Proteins co-purifying with glutathione peroxidase 1 from GPX1-overexpressing rice seedlings (rows 1–260 of 521)

Glutathione peroxidases reduce hydrogen peroxide and organic hydroperoxides. Plant forms mostly draw their electrons from thioredoxin rather than glutathione, and they are thought to help control redox signalling under stress. Native protein extracts from 2-week-old rice seedlings overexpressing GPX1 were used to pull down GPX1 and the proteins bound to it. Matching pull-downs from wild-type seedlings served as the background control.

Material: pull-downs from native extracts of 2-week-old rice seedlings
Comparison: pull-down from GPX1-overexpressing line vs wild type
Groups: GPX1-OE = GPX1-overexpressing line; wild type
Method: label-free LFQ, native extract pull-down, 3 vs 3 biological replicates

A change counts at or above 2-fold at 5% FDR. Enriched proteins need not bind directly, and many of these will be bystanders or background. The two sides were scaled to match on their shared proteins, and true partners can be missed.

Of 3983 proteins tested, 521 were enriched.

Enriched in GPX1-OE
Os04g0556300 (Glutathione peroxidase): 2400-fold, 3/3 agree, q=4e-07; Os08g0136300 (33-kDa secretory protein): 350-fold, 3/3 agree, q=0.0006; P0474G09.135 (Os07g0125000 protein): 240-fold, 3/3 agree, q=0.02; rpl32 (Large ribosomal subunit protein bL32c): 54-fold, 3/3 agree, q=0.002; Os02g0725600 (Os02g0725600 protein): 31-fold, 3/3 agree, q=0.001; Os12g0168700 (Os12g0168700 protein): 22-fold, 2/2 agree, q=0.002; LOC_Os12g42420 (Expressed protein): 21-fold, 3/3 agree, q=0.004; Os03g0247100 (Expressed protein): 20-fold, 3/3 agree, q=0.005; Os08g0192900 (Nucleolin 1): 20-fold, 3/3 agree, q=0.0006; NIN3 (Neutral/alkaline invertase 3, chloroplastic): 17-fold, 3/3 agree, q=0.002; RPL27 (Large ribosomal subunit protein bL27c): 16-fold, 3/3 agree, q=0.001; P0516G10.12-1 (Os02g0740400 protein): 16-fold, 2/2 agree, q=0.006; P0407H12.144 (Breast adenocarcinoma marker-like): 16-fold, 3/3 agree, q=0.0007; Os04g0620700 (Nucleolin 2): 16-fold, 3/3 agree, q=0.001; BAK1 (LRR receptor kinase BAK1): 14-fold, 3/3 agree, q=0.01; rpl2-A (Large ribosomal subunit protein uL2cz/uL2cy): 14-fold, 3/3 agree, q=0.0001; CYP74A3/CYP74A4 (Allene oxide synthase 3): 13-fold, 2/2 agree, q=0.02; Os07g0209800 (Os07g0209800 protein): 13-fold, 3/3 agree, q=0.04; Os06g0114500 (Os06g0114500 protein): 12-fold, 3/3 agree, q=0.002; Os02g0234800 (Os02g0234800 protein): 12-fold, 3/3 agree, q=0.002; Os05g0134700 (Peroxidase): 12-fold, 3/3 agree, q=0.002; SALT (Salt stress-induced protein): 12-fold, 3/3 agree, q=0.004; Os02g0138000 (Os02g0138000 protein): 11-fold, 2/2 agree, q=0.004; Os05g0195200 (Zinc finger CCCH domain-containing protein 35): 11-fold, 3/3 agree, q=0.009; Os01g0947000 (Os01g0947000 protein): 11-fold, 3/3 agree, q=0.02; Os02g0100700 (Os02g0100700 protein): 10-fold, 3/3 agree, q=0.04; B1140D12.1-1 (Os01g0332100 protein): 9.5-fold, 3/3 agree, q=0.004.
P0497A05.15 (Os01g0908200 protein): 9.3-fold, 3/3 agree, q=0.002; BGLU28 (Beta-glucosidase 28): 9.2-fold, 3/3 agree, q=0.001; Sci2 (Os01g0615100 protein): 8.8-fold, 3/3 agree, q=0.004; Os07g0639000 (Peroxidase): 8.7-fold, 3/3 agree, q=0.004; Os06g0707200 (Os06g0707200 protein): 8.7-fold, 3/3 agree, q=0.04; LOC_Os10g41460 (Expressed protein): 8.5-fold, 2/2 agree, q=0.008; EXPA7 (Expansin-A7): 8.2-fold, 3/3 agree, q=0.03; Os02g0783700 (Os02g0783700 protein): 8-fold, 2/2 agree, q=0.007; Os04g0447100 (Putative lipoxygenase 5): 7.9-fold, 3/3 agree, q=0.02; Os05g0101400 (Os05g0101400 protein): 7.9-fold, 3/3 agree, q=0.002; Os05g0531200 (Os05g0531200 protein): 7.8-fold, 3/3 agree, q=0.004; P0474G09.126 (Os07g0125201 protein): 7.6-fold, 3/3 agree, q=0.02; Os01g0216000 (Os01g0216000 protein): 7.3-fold, 3/3 agree, q=0.002; Os05g0128200 (Zinc finger CCCH domain-containing protein 33): 7.2-fold, 3/3 agree, q=0.05; Os03g0298800 (U2 small nuclear ribonucleoprotein B''): 7-fold, 3/3 agree, q=0.007; Os02g0586500 (Os02g0586500 protein): 6.9-fold, 3/3 agree, q=0.002; Os06g0134050 (Os06g0134050 protein): 6.9-fold, 3/3 agree, q=0.002; Os02g0108800 (Os02g0108800 protein): 6.9-fold, 3/3 agree, q=0.008; Os10g0382300 (Expressed protein): 6.9-fold, 2/2 agree, q=0.005; Os02g0666600 (Os02g0666600 protein): 6.8-fold, 3/3 agree, q=0.005; Os09g0315700 (Os09g0315700 protein): 6.7-fold, 2/2 agree, q=0.007; GINT1 (Glucosamine inositolphosphorylceramide transferase 1): 6.6-fold, 3/3 agree, q=0.004; COX2 (Cytochrome c oxidase subunit 2): 6.6-fold, 3/3 agree, q=0.005; Os02g0631000 (Os02g0631000 protein): 6.4-fold, 3/3 agree, q=0.006; RBBI3.3 (Bowman-Birk type bran trypsin inhibitor): 6.4-fold, 3/3 agree, q=0.002; Os08g0543900 (Os08g0543900 protein): 6.4-fold, 3/3 agree, q=0.004; Os05g0302700 (Os05g0302700 protein): 6.4-fold, 3/3 agree, q=0.004.
OSJNBa0060A14.13 (Complex 1 family protein, putative, expressed): 6.4-fold, 3/3 agree, q=0.01; LOC_Os10g35020 (Glycosyltransferase, putative, expressed): 6.3-fold, 3/3 agree, q=0.005; Os07g0608700 (Os07g0608700 protein): 6.3-fold, 3/3 agree, q=0.01; Os05g0535800 (Os05g0535800 protein): 6.2-fold, 3/3 agree, q=0.005; P0461F06.11-1 (Os08g0470200 protein): 6.2-fold, 3/3 agree, q=0.009; P0498E12.103 (NAC2 protein): 6.1-fold, 3/3 agree, q=0.005; OJ1316_A04.115 (Os07g0647500 protein): 6.1-fold, 3/3 agree, q=0.002; Os05g0531400 (Os05g0531400 protein): 6-fold, 3/3 agree, q=0.004; Os01g0159400 (Os01g0159400 protein): 6-fold, 3/3 agree, q=0.004; Os01g0589000 (30S ribosomal protein S1-like): 6-fold, 3/3 agree, q=0.008; Os05g0149800 (Os05g0149800 protein): 6-fold, 3/3 agree, q=0.004; Os06g0273800 (Signal peptidase I): 6-fold, 2/2 agree, q=0.007; Os05g0357800 (Os05g0357800 protein): 5.9-fold, 3/3 agree, q=0.005; Os06g0677700 (Zinc finger CCCH domain-containing protein 45): 5.9-fold, 3/3 agree, q=0.002; Os05g0429400 (Os05g0429400 protein): 5.9-fold, 3/3 agree, q=0.001; Os05g0405600 (Os05g0405600 protein): 5.9-fold, 3/3 agree, q=0.003; Os02g0541700 (Cytochrome b-c1 complex subunit 6): 5.8-fold, 3/3 agree, q=0.002; GL1-1 (Very-long-chain aldehyde decarbonylase GL1-1): 5.8-fold, 3/3 agree, q=0.03; Os09g0296400 (Os09g0296400 protein): 5.7-fold, 3/3 agree, q=0.03; HOX6/HOX24/HOX22 (Homeobox-leucine zipper protein HOX6): 5.7-fold, 3/3 agree, q=0.005; COX5C (Cytochrome c oxidase subunit 5C): 5.7-fold, 3/3 agree, q=0.006; rpl22 (Large ribosomal subunit protein uL22c): 5.6-fold, 3/3 agree, q=0.004; Os02g0516800 (Os02g0516800 protein): 5.5-fold, 3/3 agree, q=0.002; Os02g0226000 (Os02g0226000 protein): 5.5-fold, 3/3 agree, q=0.006; Os12g0194800 (tRNA pseudouridine synthase): 5.5-fold, 3/3 agree, q=0.02; LOC_Os10g06540 (Os10g0154000 protein): 5.5-fold, 3/3 agree, q=0.004; NCL1 (Sodium/calcium exchanger NCL1): 5.4-fold, 3/3 agree, q=0.01.
Os04g0350100 (Cysteine proteinase inhibitor 10): 5.4-fold, 3/3 agree, q=0.008; Os03g0105300 (Os03g0105300 protein): 5.3-fold, 3/3 agree, q=0.002; Os05g0163700 (Os05g0163700 protein): 5.2-fold, 3/3 agree, q=0.005; Os01g0914800 (Leaf senescence protein-like): 5.2-fold, 3/3 agree, q=0.004; Os03g0219900 (50S ribosomal protein L15, chloroplast, putative, expressed): 5.2-fold, 3/3 agree, q=0.003; Os05g0111200 (Os05g0111200 protein): 5.2-fold, 3/3 agree, q=0.003; Os11g0123400 (Os11g0123400 protein): 5.1-fold, 3/3 agree, q=0.005; Os02g0610400 (Os02g0610400 protein): 5.1-fold, 3/3 agree, q=0.007; Os01g0174300 (NADH-cytochrome b5 reductase): 5.1-fold, 3/3 agree, q=0.002; P0503D09.101 (Os07g0645300 protein): 5.1-fold, 3/3 agree, q=0.002; Os02g0177500 (Os02g0177500 protein): 5-fold, 3/3 agree, q=0.005; Os06g0538200 (Os06g0538200 protein): 5-fold, 3/3 agree, q=0.004; Os07g0597100 (Os07g0597100 protein): 4.9-fold, 3/3 agree, q=0.004; Os04g0683100 (Os04g0683100 protein): 4.9-fold, 3/3 agree, q=0.002; Cht2 (Chitinase 2): 4.9-fold, 3/3 agree, q=0.008; OJ1562_B11.134 (Os07g0575900 protein): 4.9-fold, 2/2 agree, q=0.005; Os05g0400400 (Os05g0400400 protein): 4.9-fold, 3/3 agree, q=0.002; Os04g0497600 (OSJNBa0067K08.18 protein): 4.9-fold, 3/3 agree, q=0.007; Os06g0728000 (HMG protein): 4.9-fold, 3/3 agree, q=0.02; G1L9/G1L7/G1L8 (Protein G1-like9): 4.8-fold, 3/3 agree, q=0.04; LOC_Os03g43010 (H1flk, putative, expressed): 4.8-fold, 3/3 agree, q=0.04; Os01g0929500 (Os01g0929500 protein): 4.7-fold, 3/3 agree, q=0.008; Os06g0224200 (Glutaredoxin-related-like protein): 4.7-fold, 3/3 agree, q=0.002; BZR2/BZR1/BZR4/… (Protein BZR1 homolog 2): 4.7-fold, 3/3 agree, q=0.004; Os03g0232800 (Lecithin-cholesterol acyltransferase-like 1): 4.7-fold, 3/3 agree, q=0.009; OJA1212_C06.19 (Os02g0104800 protein): 4.7-fold, 3/3 agree, q=0.01; VDAC1 (Mitochondrial outer membrane protein porin 1): 4.6-fold, 3/3 agree, q=0.004.
PEX11-1 (Peroxisomal membrane protein 11-1): 4.6-fold, 3/3 agree, q=0.007; Os05g0375400 (putative beta-1,3-glucanase): 4.6-fold, 3/3 agree, q=0.006; Os10g0491000 (Os10g0491000 protein): 4.6-fold, 3/3 agree, q=0.008; Os01g0207400 (Os01g0207400 protein): 4.6-fold, 3/3 agree, q=0.006; Os04g0446300 (OSJNBa0027P08.20 protein): 4.6-fold, 3/3 agree, q=0.005; Os10g0492800 (Os10g0492800 protein): 4.6-fold, 3/3 agree, q=0.005; B1642C07.56 (Os01g0367100 protein): 4.6-fold, 3/3 agree, q=0.002; LOC_Os10g18220 (Mevalonate kinase): 4.6-fold, 3/3 agree, q=0.003; OSJNBb0024N19.16 (Expressed protein): 4.5-fold, 3/3 agree, q=0.003; Os08g0171100 (Os08g0171100 protein): 4.5-fold, 2/2 agree, q=0.05; Os11g0673200 (Os11g0673200 protein): 4.5-fold, 3/3 agree, q=0.02; EXPB15/EXPB18 (Expansin-B15): 4.4-fold, 3/3 agree, q=0.03; Os01g0940800 (Os01g0940800 protein): 4.4-fold, 3/3 agree, q=0.04; Cht3 (Chitinase 3): 4.4-fold, 2/2 agree, q=0.05; SDH6 (Succinate dehydrogenase subunit 6, mitochondrial): 4.4-fold, 3/3 agree, q=0.009; Os02g0661000 (Os02g0661000 protein): 4.4-fold, 3/3 agree, q=0.009; HXK3 (Hexokinase-3): 4.4-fold, 3/3 agree, q=0.005; Os01g0235700 (Os01g0235700 protein): 4.4-fold, 3/3 agree, q=0.02; Os02g0735100 (Os02g0735100 protein): 4.3-fold, 3/3 agree, q=0.004; PEX11-5 (Peroxisomal membrane protein 11-5): 4.3-fold, 3/3 agree, q=0.004; LTP1 (Cortical cell delineating protein, putative, expressed): 4.3-fold, 3/3 agree, q=0.008; KOB1 (Probable voltage-gated potassium channel subunit beta): 4.3-fold, 3/3 agree, q=0.006; Os01g0589100 (Os01g0589100 protein): 4.3-fold, 3/3 agree, q=0.02; PSD2 (Phosphatidylserine decarboxylase proenzyme 2): 4.3-fold, 3/3 agree, q=0.03; PCF3 (Transcription factor PCF3): 4.3-fold, 3/3 agree, q=0.02; P0703B01.21-1 (Os02g0575500 protein): 4.2-fold, 3/3 agree, q=0.02; Os10g0513900 (Os10g0513900 protein): 4.2-fold, 3/3 agree, q=0.009.
P0031E09.39-1 (Os01g0212100 protein): 4.2-fold, 3/3 agree, q=0.004; Os06g0531900 (Os06g0531900 protein): 4.2-fold, 3/3 agree, q=0.01; SUT2 (Sucrose transport protein SUT2): 4.2-fold, 3/3 agree, q=0.005; Os07g0206800 (Os07g0206800 protein): 4.1-fold, 3/3 agree, q=0.02; Os01g0706500 (Os01g0706500 protein): 4.1-fold, 3/3 agree, q=0.04; Os07g0539400 (Os07g0539400 protein): 4.1-fold, 2/2 agree, q=0.04; Os02g0457500 (Ankyrin 3, epithelial isoform a-like): 4.1-fold, 3/3 agree, q=0.008; Os01g0101300 (Os01g0101300 protein): 4.1-fold, 3/3 agree, q=0.03; Os04g0558400 (Os04g0558400 protein): 4.1-fold, 3/3 agree, q=0.005; Os08g0139200 (Os08g0139200 protein): 4.1-fold, 3/3 agree, q=0.002; OJ1007_D04.19 (Os02g0131400 protein): 4.1-fold, 3/3 agree, q=0.005; Os01g0172800 (Os01g0172800 protein): 4-fold, 3/3 agree, q=0.02; OSJNBa0035I04.3 (Peroxidase): 4-fold, 2/2 agree, q=0.02; Os05g0314100 (Os05g0314100 protein): 4-fold, 3/3 agree, q=0.01; Os03g0350100 (Os03g0350100 protein): 4-fold, 3/3 agree, q=0.02; P0498E12.115 (Os08g0159100 protein): 4-fold, 3/3 agree, q=0.02; Os06g0130800 (Os06g0130800 protein): 3.9-fold, 3/3 agree, q=0.02; LOC_Os03g16334 (Fringe protein, putative, expressed): 3.9-fold, 3/3 agree, q=0.03; CDT5 (Protein CADMIUM TOLERANCE 5): 3.9-fold, 3/3 agree, q=0.01; OSJNBb0111K12.4 (Os05g0365000 protein): 3.9-fold, 3/3 agree, q=0.01; prx55 (Peroxidase): 3.9-fold, 3/3 agree, q=0.02; OJ1111_H02.19-1 (Os08g0483200 protein): 3.9-fold, 3/3 agree, q=0.004; CAL1 (Defensin-like protein CAL1): 3.9-fold, 3/3 agree, q=0.008; Os05g0406000 (Os05g0406000 protein): 3.9-fold, 3/3 agree, q=0.02; Os02g0747600 (Os02g0747600 protein): 3.9-fold, 3/3 agree, q=0.03; Os03g0661600 (Os03g0661600 protein): 3.9-fold, 3/3 agree, q=0.03; Os03g0275500 (Clathrin assembly protein, putative, expressed): 3.8-fold, 3/3 agree, q=0.008.
LOC_Os10g41410 (Nucleoside diphosphate kinase): 3.8-fold, 3/3 agree, q=0.008; Os06g0328900 (Os06g0328900 protein): 3.8-fold, 3/3 agree, q=0.01; Os01g0227500 (Os01g0227500 protein): 3.8-fold, 3/3 agree, q=0.01; LOC_Os03g13540 (Os03g0238600 protein): 3.8-fold, 2/2 agree, q=0.02; prx27 (Peroxidase): 3.8-fold, 3/3 agree, q=0.004; Os04g0106000 (Os04g0106000 protein): 3.8-fold, 3/3 agree, q=0.007; SPS5 (Probable sucrose-phosphate synthase 5): 3.8-fold, 3/3 agree, q=0.004; LOC_Os03g09210 (GRIM-19 protein, expressed): 3.7-fold, 3/3 agree, q=0.005; BP-73 (SAP-like protein BP-73): 3.7-fold, 3/3 agree, q=0.02; RF2a (Transcription factor RF2a): 3.7-fold, 3/3 agree, q=0.004; LOC_Os12g43490 (Alpha-amylase/trypsin inhibitor, putative, expressed): 3.7-fold, 3/3 agree, q=0.01; AMPD (Probable AMP deaminase): 3.7-fold, 3/3 agree, q=0.007; Os02g0535700 (Os02g0535700 protein): 3.7-fold, 3/3 agree, q=0.02; Os04g0504800 (Polyadenylate-binding protein): 3.7-fold, 3/3 agree, q=0.008; P0474G09.134 (Os07g0124900 protein): 3.6-fold, 3/3 agree, q=0.01; PHT1-8 (Probable inorganic phosphate transporter 1-8): 3.6-fold, 3/3 agree, q=0.01; Os01g0739000 (Mitochondrial processing peptidase): 3.6-fold, 3/3 agree, q=0.004; P0434B04.35-1 (Os01g0150000 protein): 3.6-fold, 3/3 agree, q=0.004; LOC_Os03g22880 (Nucleolar protein Nop56, putative, expressed): 3.6-fold, 3/3 agree, q=0.005; Os03g0794200 (Os03g0794200 protein): 3.6-fold, 3/3 agree, q=0.02; NEK5/NEK3/NEK2/… (Serine/threonine-protein kinase Nek5): 3.6-fold, 3/3 agree, q=0.02; P0007D08.10-1 (Os08g0109100 protein): 3.6-fold, 3/3 agree, q=0.02; Os05g0239150 (Zinc finger BED domain-containing protein RICESLEEPER 1): 3.6-fold, 3/3 agree, q=0.004; Os02g0469600 (Os02g0469600 protein): 3.6-fold, 3/3 agree, q=0.008; BRI1 (Brassinosteroid LRR receptor kinase BRI1): 3.6-fold, 2/2 agree, q=0.04; Os01g0528800 (Os01g0528800 protein): 3.6-fold, 3/3 agree, q=0.005; Os09g0476100 (Os09g0476100 protein): 3.6-fold, 3/3 agree, q=0.004.
Os03g0251500 (V-type proton ATPase subunit a): 3.6-fold, 3/3 agree, q=0.005; ACA9/ACA8 (Probable calcium-transporting ATPase 9, plasma membrane-type): 3.6-fold, 3/3 agree, q=0.02; Os10g0515200 (Os10g0515200 protein): 3.5-fold, 3/3 agree, q=0.009; Os09g0533100 (Pantothenate kinase 2): 3.5-fold, 3/3 agree, q=0.007; Os08g0545000 (Os08g0545000 protein): 3.5-fold, 3/3 agree, q=0.01; Os04g0689000 (Peroxidase): 3.5-fold, 3/3 agree, q=0.007; Os01g0543100 (Peroxidase): 3.5-fold, 3/3 agree, q=0.04; LOC_Os03g24380 (Glutathione peroxidase): 3.5-fold, 3/3 agree, q=0.004; P0028E10.18 (Os01g0168300 protein): 3.5-fold, 3/3 agree, q=0.006; Os01g0127600 (Os01g0127600 protein): 3.5-fold, 3/3 agree, q=0.005; AP2-5/AP2-1/AP2-3 (APETALA2-like protein 5): 3.4-fold, 3/3 agree, q=0.009; Os09g0338400 (Os09g0338400 protein): 3.4-fold, 3/3 agree, q=0.03; Os02g0793100 (Os02g0793100 protein): 3.4-fold, 3/3 agree, q=0.04; Os02g0827300 (Os02g0827300 protein): 3.4-fold, 3/3 agree, q=0.007; VDAC2 (Mitochondrial outer membrane protein porin 2): 3.4-fold, 3/3 agree, q=0.002; OJ1119_A01.23-1 (Os02g0822600 protein): 3.4-fold, 3/3 agree, q=0.009; Os08g0447300 (Os08g0447300 protein): 3.4-fold, 3/3 agree, q=0.005; Os10g0397400 (Os10g0397400 protein): 3.4-fold, 3/3 agree, q=0.006; HCF136 (Photosystem II stability/assembly factor HCF136, chloroplastic): 3.4-fold, 3/3 agree, q=0.008; Os04g0685300 (OSJNBa0088H09.15 protein): 3.4-fold, 3/3 agree, q=0.007; Os02g0189000 (Os02g0189000 protein): 3.4-fold, 3/3 agree, q=0.01; Os11g0264600 (Expressed protein): 3.4-fold, 3/3 agree, q=0.006; LOC_Os12g07220 (Expressed protein): 3.4-fold, 3/3 agree, q=0.008; FOR1 (Polygalacturonase inhibitor 1): 3.4-fold, 3/3 agree, q=0.007; Os09g0533400 (Lon protease homolog 2, peroxisomal): 3.4-fold, 3/3 agree, q=0.008; OSJNBa0069E14.7 (Glycosyl hydrolase family 3 N terminal domain containing protein, expressed): 3.4-fold, 3/3 agree, q=0.002; P0708B04.3-1 (Os08g0442300 protein): 3.4-fold, 3/3 agree, q=0.02.
Os07g0683600 (Os07g0683600 protein): 3.3-fold, 3/3 agree, q=0.03; LOC_Os03g22950 (Acyl carrier protein): 3.3-fold, 3/3 agree, q=0.006; DBR1 (Lariat debranching enzyme): 3.3-fold, 3/3 agree, q=0.007; Os02g0285300 (Os02g0285300 protein): 3.3-fold, 3/3 agree, q=0.04; Os04g0502900 (Os04g0502900 protein): 3.3-fold, 3/3 agree, q=0.02; Os01g0715800 (Os01g0715800 protein): 3.3-fold, 3/3 agree, q=0.03; Os03g0187000 (Expressed protein): 3.3-fold, 3/3 agree, q=0.008; ELP3 (Elongator complex protein 3): 3.2-fold, 3/3 agree, q=0.007; Os01g0839900 (Os01g0839900 protein): 3.2-fold, 3/3 agree, q=0.005; Os08g0117100 (Os08g0117100 protein): 3.2-fold, 3/3 agree, q=0.03; Os07g0205000 (Cytochrome b-c1 complex subunit 7): 3.2-fold, 3/3 agree, q=0.01; OSJNBa0006L06.7 (60S ribosomal protein L17): 3.2-fold, 3/3 agree, q=0.005; GSTF2 (Probable glutathione S-transferase GSTF2): 3.2-fold, 3/3 agree, q=0.003; Os02g0718900 (ADP,ATP carrier protein, mitochondrial): 3.2-fold, 3/3 agree, q=0.004; P0017B12.8-1 (Inorganic diphosphatase, H+-translocating, vacuolar membrane): 3.2-fold, 3/3 agree, q=0.01; Os12g0635500 (Expressed protein): 3.2-fold, 3/3 agree, q=0.01; AP25 (Aspartyl protease 25): 3.2-fold, 3/3 agree, q=0.009; Os06g0639500 (Os06g0639500 protein): 3.2-fold, 2/2 agree, q=0.03; B1329D01.9-1 (Os01g0367400 protein): 3.2-fold, 3/3 agree, q=0.007; P0617C02.114 (Os07g0105600 protein): 3.2-fold, 2/2 agree, q=0.04; Os03g0295500 (CHCH domain containing protein, expressed): 3.2-fold, 3/3 agree, q=0.02; CYP72A32 (Cytochrome P450 (CYP72C)-like): 3.2-fold, 3/3 agree, q=0.01; Os11g0579800 (H/ACA ribonucleoprotein complex subunit 1-like protein 1, putative, expressed): 3.2-fold, 3/3 agree, q=0.04; Os02g0779200 (Os02g0779200 protein): 3.2-fold, 3/3 agree, q=0.03; Os10g0505700 (Nonspecific lipid-transfer protein 2, putative, expressed): 3.2-fold, 3/3 agree, q=0.02; P0681F05.133 (Os07g0531600 protein): 3.1-fold, 3/3 agree, q=0.008; Os04g0470100 (OSJNBa0089K21.1 protein): 3.1-fold, 3/3 agree, q=0.007.
Os09g0133200 (Os09g0133200 protein): 3.1-fold, 3/3 agree, q=0.007; Os02g0284600 (60S ribosomal protein L27): 3.1-fold, 3/3 agree, q=0.008; Os10g0411800 (40S ribosomal protein S17-4, putative, expressed): 3.1-fold, 3/3 agree, q=0.007; Os02g0588500 (Os02g0588500 protein): 3.1-fold, 3/3 agree, q=0.02; Os04g0653100 (Os04g0653100 protein): 3.1-fold, 3/3 agree, q=0.007; Os07g0510900 (Os07g0510900 protein): 3.1-fold, 3/3 agree, q=0.02.

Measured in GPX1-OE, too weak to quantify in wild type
Os02g0193000 (Os02g0192900 protein): 3/3 replicates; Os04g0173800 (Lectin): 3/3 replicates; OSJNBa0035I04.2 (OSJNBa0035I04.2 protein): 3/3 replicates; Os08g0136800 (33kDa secretory protein): 3/3 replicates; P0604E01.48-2 (Os08g0562200 protein): 3/3 replicates; P0492G09.27-1 (Os01g0935700 protein): 3/3 replicates; OVP3 (Os02g0802500 protein): 3/3 replicates; LOC_Os10g41470 (60S ribosomal protein L27): 3/3 replicates; prx60 (Peroxidase): 3/3 replicates; DREB1C/DREB1G (Dehydration-responsive element-binding protein 1C): 3/3 replicates; Os03g0766000 (Expressed protein): 3/3 replicates.

Glutathione peroxidase itself is by far the most enriched protein, as expected for the bait. Among the co-purifying proteins are transcription factors, including DREB1C and a bZIP family protein, as well as two other peroxidases and a salt stress-induced protein. Because the overexpressing line may also contain more of some proteins to begin with, enrichment here does not by itself prove direct binding.